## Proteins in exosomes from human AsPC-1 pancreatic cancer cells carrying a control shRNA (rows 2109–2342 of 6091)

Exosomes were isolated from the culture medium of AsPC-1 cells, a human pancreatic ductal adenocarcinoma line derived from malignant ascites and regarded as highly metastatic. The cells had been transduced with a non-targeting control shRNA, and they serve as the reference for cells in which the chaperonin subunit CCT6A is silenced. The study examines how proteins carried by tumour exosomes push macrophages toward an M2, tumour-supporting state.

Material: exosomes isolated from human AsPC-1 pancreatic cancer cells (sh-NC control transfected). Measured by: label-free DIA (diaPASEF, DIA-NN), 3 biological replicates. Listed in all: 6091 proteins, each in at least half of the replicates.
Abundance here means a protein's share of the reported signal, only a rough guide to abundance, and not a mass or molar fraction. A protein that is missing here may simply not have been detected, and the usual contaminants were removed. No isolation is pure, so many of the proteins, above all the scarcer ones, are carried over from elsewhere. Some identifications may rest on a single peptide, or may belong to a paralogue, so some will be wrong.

| rank | gene | protein id | abundance (ppm) | detected in | usual location |
| --- | --- | --- | --- | --- | --- |
| 2109 | CLEC11A | Q9Y240 | 60 | 3/3 | cytoplasm and secreted |
| 2110 | SFXN3 | Q9BWM7 | 60 | 3/3 | mitochondrion |
| 2111 | CRIP1 | P50238 | 60 | 3/3 |  |
| 2112 | MFAP1 | P55081 | 60 | 3/3 | nucleus |
| 2113 | NCF4 | Q15080 | 59 | 3/3 | cytoplasm and cytosol |
| 2114 | TAOK1 | Q7L7X3 | 59 | 3/3 | cytoplasm |
| 2115 | SNAP29 | O95721 | 59 | 3/3 | cytoplasm and Golgi |
| 2116 | ROCK2 | O75116 | 59 | 3/3 | cytoplasm and cell membrane |
| 2117 | AP3S2 | P59780 | 59 | 3/3 | Golgi and cytoplasmic vesicle membrane |
| 2118 | RABGGTA | Q92696 | 59 | 3/3 |  |
| 2119 | MVB12A | Q96EY5 | 59 | 3/3 | cytoplasm and nucleus |
| 2120 | DLD | P09622 | 59 | 3/3 | mitochondrion and nucleus |
| 2121 | PAG1 | Q9NWQ8 | 59 | 3/3 | cell membrane |
| 2122 | DCTN2 | Q13561 | 59 | 3/3 | cytoplasm and cytoskeleton |
| 2123 | RNF128 | Q8TEB7 | 59 | 3/3 | cytoplasm and endomembrane system |
| 2124 | RTN4 | Q9NQC3 | 59 | 3/3 | endoplasmic reticulum and cell membrane |
| 2125 | LNPEP | Q9UIQ6 | 59 | 3/3 | cell membrane and secreted |
| 2126 | NKAP | Q8N5F7 | 59 | 3/3 | nucleus |
| 2127 | BTK | Q06187 | 59 | 3/3 | cytoplasm and cell membrane |
| 2128 | PLS3 | P13797 | 59 | 3/3 | cytoplasm |
| 2129 | BIN2 | Q9UBW5 | 59 | 3/3 | cytoplasm and cell projection |
| 2130 | PSMG1 | O95456 | 59 | 3/3 | cytoplasm and endoplasmic reticulum |
| 2131 | LAIR1 | Q6GTX8 | 59 | 3/3 | cell membrane |
| 2132 | FTSJ3 | Q8IY81 | 59 | 3/3 | nucleus and nucleolus |
| 2133 | FAF1 | Q9UNN5 | 59 | 3/3 | nucleus |
| 2134 | IPO11 | Q9UI26 | 59 | 3/3 | cytoplasm and nucleus |
| 2135 | DOCK7 | Q96N67 | 59 | 3/3 | cell projection and axon |
| 2136 | IGF2BP3 | O00425 | 59 | 3/3 | nucleus and cytoplasm |
| 2137 | ALDH16A1 | Q8IZ83 | 59 | 3/3 |  |
| 2138 | CTNND1 | O60716 | 59 | 3/3 | cell junction and adherens junction |
| 2139 | GOLM1 | Q8NBJ4 | 59 | 3/3 | Golgi |
| 2140 | TYK2 | P29597 | 58 | 3/3 |  |
| 2141 | RANBP2 | P49792 | 58 | 3/3 | nucleus and nuclear pore complex |
| 2142 | SDC4 | P31431 | 58 | 3/3 | membrane and secreted |
| 2143 | OSBP | P22059 | 58 | 3/3 | cytoplasm and cytosol |
| 2144 | AKAP12 | Q02952 | 58 | 3/3 | cytoplasm and cell cortex |
| 2145 | SERINC3 | Q13530 | 58 | 3/3 | cell membrane and Golgi |
| 2146 | FBLN1 | P23142 | 58 | 3/3 | secreted and extracellular space |
| 2147 | AKR1C8 | Q5T2L2 | 58 | 3/3 | cytoplasm |
| 2148 | ACTA2 | P62736 | 58 | 3/3 | cytoplasm and cytoskeleton |
| 2149 | PLIN3 | O60664 | 58 | 3/3 | lipid droplet and endosome membrane |
| 2150 | TUBG1 | P23258 | 58 | 3/3 | cytoplasm and cytoskeleton |
| 2151 | CEPT1 | Q9Y6K0 | 58 | 3/3 | endoplasmic reticulum and nucleus |
| 2152 | BRPF1 | P55201 | 58 | 3/3 | nucleus and chromosome |
| 2153 | TMEM123 | Q8N131 | 58 | 3/3 | membrane |
| 2154 | TNPO3 | Q9Y5L0 | 58 | 3/3 | nucleus and cytoplasm |
| 2155 | GATAD2B | Q8WXI9 | 58 | 3/3 | nucleus and chromosome |
| 2156 | MBNL2 | Q5VZF2 | 58 | 3/3 | nucleus and cytoplasm |
| 2157 | LRCH4 | O75427 | 58 | 3/3 | cell membrane |
| 2158 | TMT1B | Q6UX53 | 58 | 3/3 | endoplasmic reticulum and lipid droplet |
| 2159 | PITPNA | Q00169 | 58 | 3/3 | cytoplasm and nucleus |
| 2160 | GRN | P28799 | 58 | 3/3 | secreted and lysosome |
| 2161 | S100A1 | P23297 | 58 | 3/3 | cytoplasm and sarcoplasmic reticulum |
| 2162 | CPN1 | P15169 | 58 | 3/3 | secreted and extracellular space |
| 2163 | KIFC3 | Q9BVG8 | 58 | 3/3 | cell junction and adherens junction |
| 2164 | PGGT1B | P53609 | 58 | 3/3 |  |
| 2165 | SMC1A | Q14683 | 58 | 3/3 | nucleus and chromosome |
| 2166 | NOP10 | Q9NPE3 | 58 | 3/3 | nucleus and nucleolus |
| 2167 | SLC17A5 | Q9NRA2 | 58 | 3/3 | basolateral cell membrane and cytoplasmic vesicle |
| 2168 | RSL24D1 | Q9UHA3 | 58 | 3/3 | nucleus and nucleolus |
| 2169 | LRP5 | O75197 | 58 | 3/3 | membrane and endoplasmic reticulum |
| 2170 | MAPK14 | Q16539 | 58 | 3/3 | cytoplasm and nucleus |
| 2171 | NAPRT | Q6XQN6 | 58 | 3/3 | cytoplasm and cytosol |
| 2172 | PPP1R8 | Q12972 | 57 | 3/3 | nucleus and cytoplasm |
| 2173 | LILRB4 | Q8NHJ6 | 57 | 3/3 | cell membrane |
| 2174 | EXOC2 | Q96KP1 | 57 | 3/3 | midbody and midbody ring |
| 2175 | GSR | P00390 | 57 | 3/3 | mitochondrion and cytoplasm |
| 2176 | RRP7A | Q9Y3A4 | 57 | 3/3 | nucleus and nucleolus |
| 2177 | SKP1 | P63208 | 57 | 3/3 |  |
| 2178 | GABARAPL1 | Q9H0R8 | 57 | 3/3 | cytoplasmic vesicle and autophagosome |
| 2179 | RBM47 | A0AV96 | 57 | 3/3 | nucleus and cytoplasm |
| 2180 | UFL1 | O94874 | 57 | 3/3 | endoplasmic reticulum and cytoplasm |
| 2181 | FAH | P16930 | 57 | 3/3 |  |
| 2182 | SRSF11 | Q05519 | 57 | 3/3 | nucleus |
| 2183 | CDK5 | Q00535 | 57 | 3/3 | cytoplasm and nucleus |
| 2184 | PANX1 | Q96RD7 | 57 | 3/3 | cell membrane and endoplasmic reticulum |
| 2185 | RAP1GDS1 | P52306 | 57 | 3/3 | cytoplasm and cytosol |
| 2186 | ATP6V0D2 | Q8N8Y2 | 57 | 2/3 |  |
| 2187 | FAM98A | Q8NCA5 | 57 | 3/3 |  |
| 2188 | SLF2 | Q8IX21 | 57 | 3/3 | nucleus and pml body |
| 2189 | TPD52 | P55327 | 57 | 3/3 |  |
| 2190 | TRIM25 | Q14258 | 57 | 3/3 | cytoplasm and stress granule |
| 2191 | MYCBP | Q99417 | 57 | 3/3 | cytoplasm and nucleus |
| 2192 | IDH3A | P50213 | 57 | 3/3 | mitochondrion |
| 2193 | P4HA1 | P13674 | 57 | 3/3 | endoplasmic reticulum |
| 2194 | POLR3A | O14802 | 56 | 3/3 | nucleus and cytoplasm |
| 2195 | NUP205 | Q92621 | 56 | 3/3 | nucleus and nuclear pore complex |
| 2196 | EIF2B5 | Q13144 | 56 | 3/3 | cytoplasm and cytosol |
| 2197 | NDUFAB1 | O14561 | 56 | 3/3 | mitochondrion |
| 2198 | PDLIM5 | Q96HC4 | 56 | 3/3 | postsynaptic density and presynapse |
| 2199 | PINLYP | A6NC86 | 56 | 3/3 | secreted |
| 2200 | KCMF1 | Q9P0J7 | 56 | 3/3 | cytoplasm and late endosome |
| 2201 | TREX1 | Q9NSU2 | 56 | 3/3 | nucleus and cytoplasm |
| 2202 | CTDSP1 | Q9GZU7 | 56 | 3/3 | nucleus |
| 2203 | LARP4B | Q92615 | 56 | 3/3 | cytoplasm and cytosol |
| 2204 | USP4 | Q13107 | 56 | 3/3 | cytoplasm and nucleus |
| 2205 | IMPA1 | P29218 | 56 | 3/3 | cytoplasm |
| 2206 | INSR | P06213 | 56 | 3/3 | cell membrane and late endosome |
| 2207 | ERLIN1 | O75477 | 56 | 3/3 | endoplasmic reticulum |
| 2208 | ARMT1 | Q9H993 | 56 | 3/3 |  |
| 2209 | SEC24B | O95487 | 56 | 3/3 | cytoplasmic vesicle and copii-coated vesicle membrane |
| 2210 | NOLC1 | Q14978 | 56 | 3/3 | nucleus and nucleolus |
| 2211 | PPP1R11 | O60927 | 56 | 3/3 |  |
| 2212 | CSTF2T | Q9H0L4 | 56 | 3/3 | nucleus |
| 2213 | BCAS2 | O75934 | 56 | 3/3 | nucleus and nucleolus |
| 2214 | DIP2A | Q14689 | 56 | 3/3 | cell membrane and mitochondrion |
| 2215 | DNAJC5 | Q9H3Z4 | 56 | 3/3 | cytoplasm and cytosol |
| 2216 | GALNT2 | Q10471 | 55 | 3/3 | Golgi and secreted |
| 2217 | EEF1E1 | O43324 | 55 | 3/3 | cytoplasm and cytosol |
| 2218 | C1QA | P02745 | 55 | 3/3 | secreted and cell surface |
| 2219 | PDXDC1 | Q6P996 | 55 | 3/3 |  |
| 2220 | POLB | P06746 | 55 | 3/3 | nucleus and cytoplasm |
| 2221 | TMED5 | Q9Y3A6 | 55 | 3/3 | endoplasmic reticulum and Golgi |
| 2222 | TSN | Q15631 | 55 | 3/3 | cytoplasm and nucleus |
| 2223 | TYROBP | O43914 | 55 | 3/3 | cell membrane |
| 2224 | WDR46 | O15213 | 55 | 3/3 | nucleus and nucleolus |
| 2225 | TBL2 | Q9Y4P3 | 55 | 3/3 |  |
| 2226 | PRKAG1 | P54619 | 55 | 3/3 |  |
| 2227 | DIMT1 | Q9UNQ2 | 55 | 3/3 | nucleus and nucleoplasm |
| 2228 | DCPS | Q96C86 | 55 | 3/3 | cytoplasm and nucleus |
| 2229 | SPEN | Q96T58 | 55 | 3/3 | nucleus |
| 2230 | FAM76B | Q5HYJ3 | 55 | 3/3 | nucleus |
| 2231 | EIPR1 | Q53HC9 | 55 | 3/3 | Golgi |
| 2232 | SLC31A1 | O15431 | 55 | 3/3 | cell membrane and early endosome membrane |
| 2233 | NIT2 | Q9NQR4 | 55 | 3/3 | cytoplasm |
| 2234 | GPD1L | Q8N335 | 55 | 3/3 | cytoplasm |
| 2235 | CDC27 | P30260 | 55 | 3/3 | nucleus and cytoplasm |
| 2236 | NCOA7 | Q8NI08 | 55 | 3/3 | nucleus |
| 2237 | ARHGAP18 | Q8N392 | 55 | 3/3 | cytoplasm |
| 2238 | GPM6A | P51674 | 55 | 3/3 | cell membrane and cell projection |
| 2239 | NTN4 | Q9HB63 | 55 | 3/3 | secreted and extracellular space |
| 2240 | TXNIP | Q9H3M7 | 55 | 3/3 | cytoplasm and nucleus |
| 2241 | SKAP2 | O75563 | 55 | 3/3 | cytoplasm |
| 2242 | PPM1H | Q9ULR3 | 55 | 3/3 | nucleus and cytoplasm |
| 2243 | CSTF2 | P33240 | 55 | 3/3 | nucleus |
| 2244 | TUBB2A | Q13885 | 55 | 3/3 | cytoplasm and cytoskeleton |
| 2245 | PSMB9 | P28065 | 54 | 3/3 | cytoplasm and nucleus |
| 2246 | PLA2G2D | Q9UNK4 | 54 | 3/3 | secreted |
| 2247 | KIF2A | O00139 | 54 | 3/3 | cytoplasm and cytoskeleton |
| 2248 | PMPCB | O75439 | 54 | 3/3 | mitochondrion |
| 2249 | PXN | P49023 | 54 | 3/3 | cytoplasm and cytoskeleton |
| 2250 | EXOC8 | Q8IYI6 | 54 | 3/3 | cytoplasm and perinuclear region |
| 2251 | EXOC1 | Q9NV70 | 54 | 3/3 | midbody and midbody ring |
| 2252 | ACP3 | P15309 | 54 | 3/3 | secreted and cell membrane |
| 2253 | PTP4A1 | Q93096 | 54 | 3/3 | cell membrane and early endosome |
| 2254 | TMX1 | Q9H3N1 | 54 | 3/3 | endoplasmic reticulum and mitochondrion |
| 2255 | ILF2 | Q12905 | 54 | 3/3 | nucleus and nucleolus |
| 2256 | PTGFRN | Q9P2B2 | 54 | 3/3 | endoplasmic reticulum and Golgi |
| 2257 | SMCO3 | A2RU48 | 54 | 2/3 | membrane |
| 2258 | NCK1 | P16333 | 54 | 3/3 | cytoplasm and endoplasmic reticulum |
| 2259 | UQCRB | P14927 | 54 | 3/3 | mitochondrion |
| 2260 | UBE2H | P62256 | 54 | 3/3 |  |
| 2261 | GNG10 | P50151 | 54 | 3/3 | cell membrane |
| 2262 | HK2 | P52789 | 54 | 3/3 | mitochondrion and cytoplasm |
| 2263 | NMT2 | O60551 | 54 | 3/3 | cytoplasm and membrane |
| 2264 | DDX50 | Q9BQ39 | 54 | 3/3 | nucleus and nucleolus |
| 2265 | CSNK1A1 | P48729 | 54 | 3/3 | cytoplasm and cytoskeleton |
| 2266 | EXOC6 | Q8TAG9 | 54 | 3/3 | cytoplasm and perinuclear region |
| 2267 | FBXO22 | Q8NEZ5 | 54 | 3/3 | cytoplasm and nucleus |
| 2268 | LDHAL6B | Q9BYZ2 | 54 | 3/3 |  |
| 2269 | HLF | Q16534 | 54 | 2/3 | nucleus |
| 2270 | PDCD5 | O14737 | 54 | 3/3 |  |
| 2271 | YIPF5 | Q969M3 | 54 | 3/3 | endoplasmic reticulum and Golgi |
| 2272 | NSDHL | Q15738 | 54 | 3/3 | endoplasmic reticulum and lipid droplet |
| 2273 | PARVG | Q9HBI0 | 54 | 3/3 | cell junction and focal adhesion |
| 2274 | CWC25 | Q9NXE8 | 54 | 3/3 | nucleus |
| 2275 | WASHC1 | A8K0Z3 | 54 | 3/3 | early endosome membrane and recycling endosome membrane |
| 2276 | SLC5A3 | P53794 | 54 | 3/3 | apical cell membrane and basolateral cell membrane |
| 2277 | MCFD2 | Q8NI22 | 54 | 3/3 | endoplasmic reticulum and Golgi |
| 2278 | AP2S1 | P53680 | 54 | 3/3 | cell membrane and membrane |
| 2279 | GGH | Q92820 | 54 | 3/3 | secreted and extracellular space |
| 2280 | CMAS | Q8NFW8 | 54 | 3/3 | nucleus |
| 2281 | RARRES2 | Q99969 | 54 | 3/3 | secreted |
| 2282 | CD33 | P20138 | 54 | 3/3 | cell membrane and peroxisome |
| 2283 | MACF1 | Q9UPN3 | 54 | 3/3 | cytoplasm and cytoskeleton |
| 2284 | COA3 | Q9Y2R0 | 54 | 3/3 | mitochondrion |
| 2285 | IGFALS | P35858 | 54 | 3/3 | secreted and extracellular space |
| 2286 | COL3A1 | P02461 | 54 | 3/3 | secreted and extracellular space |
| 2287 | CCL1 | P22362 | 53 | 3/3 | secreted |
| 2288 | TRAPPC2L | Q9UL33 | 53 | 3/3 | cytoplasm and perinuclear region |
| 2289 | HYCC1 | Q9BYI3 | 53 | 3/3 | cytoplasm and cytosol |
| 2290 | FAM91A1 | Q658Y4 | 53 | 3/3 | Golgi and cytoplasmic vesicle |
| 2291 | DHX38 | Q92620 | 53 | 3/3 | nucleus |
| 2292 | N4BP2L1 | Q5TBK1 | 53 | 3/3 |  |
| 2293 | GSTM1 | P09488 | 53 | 3/3 | cytoplasm |
| 2294 | SF3A1 | Q15459 | 53 | 3/3 | nucleus |
| 2295 | AP1G1 | O43747 | 53 | 3/3 | Golgi and cytoplasmic vesicle |
| 2296 | NEDD4 | P46934 | 53 | 3/3 | cytoplasm and nucleus |
| 2297 | IMPA2 | O14732 | 53 | 3/3 | cytoplasm |
| 2298 | MYO9B | Q13459 | 53 | 3/3 | cytoplasm and cell cortex |
| 2299 | DMAP1 | Q9NPF5 | 53 | 3/3 | nucleus and cytoplasm |
| 2300 | SPRYD7 | Q5W111 | 53 | 3/3 |  |
| 2301 | STK4 | Q13043 | 53 | 3/3 | cytoplasm and nucleus |
| 2302 | CCDC25 | Q86WR0 | 53 | 3/3 | cell membrane and endomembrane system |
| 2303 | SSR1 | P43307 | 53 | 3/3 | endoplasmic reticulum |
| 2304 | USP24 | Q9UPU5 | 53 | 3/3 |  |
| 2305 | DPH5 | Q9H2P9 | 53 | 3/3 |  |
| 2306 | FN3KRP | Q9HA64 | 53 | 3/3 |  |
| 2307 | STX6 | O43752 | 53 | 3/3 | Golgi and recycling endosome membrane |
| 2308 | ME2 | P23368 | 53 | 3/3 | mitochondrion |
| 2309 | SNX17 | Q15036 | 53 | 3/3 | cytoplasm and early endosome |
| 2310 | CPD | O75976 | 53 | 3/3 | cell membrane |
| 2311 | CISD2 | Q8N5K1 | 53 | 3/3 | endoplasmic reticulum and mitochondrion |
| 2312 | DRAP1 | Q14919 | 53 | 3/3 | nucleus |
| 2313 | UBE2D3 | P61077 | 53 | 3/3 | cell membrane and endosome membrane |
| 2314 | RBM34 | P42696 | 53 | 3/3 | nucleus and nucleolus |
| 2315 | TIMM50 | Q3ZCQ8 | 53 | 3/3 | mitochondrion and nucleus |
| 2316 | CYTH4 | Q9UIA0 | 53 | 3/3 | cell membrane |
| 2317 | CPSF1 | Q10570 | 53 | 3/3 | nucleus and nucleoplasm |
| 2318 | UBE4A | Q14139 | 53 | 3/3 | cytoplasm |
| 2319 | VPS39 | Q96JC1 | 53 | 3/3 | cytoplasm and lysosome |
| 2320 | CCZ1B | P86790 | 53 | 3/3 | lysosome |
| 2321 | RIC8A | Q9NPQ8 | 53 | 3/3 | cytoplasm and cell cortex |
| 2322 | MARK2 | Q7KZI7 | 53 | 3/3 | cell membrane and cytoplasm |
| 2323 | F13B | P05160 | 53 | 3/3 | secreted |
| 2324 | ALDH1L1 | O75891 | 52 | 3/3 | cytoplasm and cytosol |
| 2325 | SKIC2 | Q15477 | 52 | 3/3 | nucleus and cytoplasm |
| 2326 | LRPAP1 | P30533 | 52 | 3/3 | rough endoplasmic reticulum lumen and endoplasmic reticulum |
| 2327 | RPS4Y1 | P22090 | 52 | 3/3 |  |
| 2328 | NEK7 | Q8TDX7 | 52 | 3/3 | nucleus and cytoplasm |
| 2329 | GALNT7 | Q86SF2 | 52 | 3/3 | Golgi |
| 2330 | HIP1R | O75146 | 52 | 3/3 | cytoplasm and perinuclear region |
| 2331 | CSTF3 | Q12996 | 52 | 3/3 | nucleus |
| 2332 | NUP98 | P52948 | 52 | 3/3 | nucleus and nuclear pore complex |
| 2333 | DNM1 | Q05193 | 52 | 3/3 | cell membrane and membrane |
| 2334 | LRCH3 | Q96II8 | 52 | 3/3 | cytoplasm |
| 2335 | RASA3 | Q14644 | 52 | 3/3 | cell membrane |
| 2336 | AKR1C2 | P52895 | 52 | 3/3 | cytoplasm and cytosol |
| 2337 | YTHDC2 | Q9H6S0 | 52 | 3/3 | cytoplasm and perinuclear region |
| 2338 | GOLGA6L6 | A8MZA4 | 52 | 3/3 |  |
| 2339 | SIN3A | Q96ST3 | 52 | 3/3 | nucleus and nucleolus |
| 2340 | NNT | Q13423 | 52 | 3/3 | mitochondrion |
| 2341 | UBA3 | Q8TBC4 | 52 | 3/3 |  |
| 2342 | KIF13B | Q9NQT8 | 52 | 3/3 | cytoplasm and cytoskeleton |